Title: Pseudomonas aeruginosa PA14_26190 – Alpha/beta hydrolase

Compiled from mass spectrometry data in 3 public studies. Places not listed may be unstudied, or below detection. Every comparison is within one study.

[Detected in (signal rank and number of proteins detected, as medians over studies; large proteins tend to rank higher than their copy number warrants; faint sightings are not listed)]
- pellicle biofilm [rank 200 of 1800 (1 study)]

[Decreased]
- nutrient-replete growth vs 48 h nitrogen starvation [Pseudomonas aeruginosa UCBPP-PA14 cells in MOPS minimal medium]: 12-fold (n=4)
- 3 h vs 1 h of growth [Pseudomonas aeruginosa PA14 liquid cultures]: 2.4-fold (n=4)
- 6 h vs 1 h of growth [Pseudomonas aeruginosa PA14 liquid cultures]: 1.5-fold (n=4)